Title: Rattus norvegicus Aifm2 (Ferroptosis suppressor protein 1)

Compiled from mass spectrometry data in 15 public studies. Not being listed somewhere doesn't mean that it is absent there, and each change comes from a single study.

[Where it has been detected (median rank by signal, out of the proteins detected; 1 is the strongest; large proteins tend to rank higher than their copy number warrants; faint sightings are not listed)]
  left atrium: no. 1200 of 5600 (1 study)
  left ventricle: no. 1500 of 5400 (1 study)
  right atrium: no. 1900 of 5700 (1 study)
  liver: no. 2300 of 4100 (5 studies, 1700 to 2800)
  right ventricle: no. 2800 of 5300 (1 study)
  bone marrow mesenchymal stromal cells: no. 3700 of 7300 (1 study)
  neurointermediate lobe of pituitary: no. 3900 of 7300 (2 studies, 3800 to 4000)
  kidney tubules: no. 3600 of 5900 (1 study)
  kidney: no. 4100 of 7600 (2 studies, 3400 to 4900)
  heart: no. 4000 of 6700 (1 study)

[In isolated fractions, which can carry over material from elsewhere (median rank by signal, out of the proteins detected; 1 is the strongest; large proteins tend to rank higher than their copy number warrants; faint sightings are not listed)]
  brain, synaptic vesicles: no. 920 of 3200 (1 study)

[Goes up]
  NHE6 knockout vs wild type [hippocampus of 8.5-month-old male rats]: 1.3× (n=7)

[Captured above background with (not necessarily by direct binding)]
  PDE3A2-mCherry pull-down vs mCherry alone [RFP-Trap pull-downs from neonatal rat ventricular myocytes]: 2× (n=3)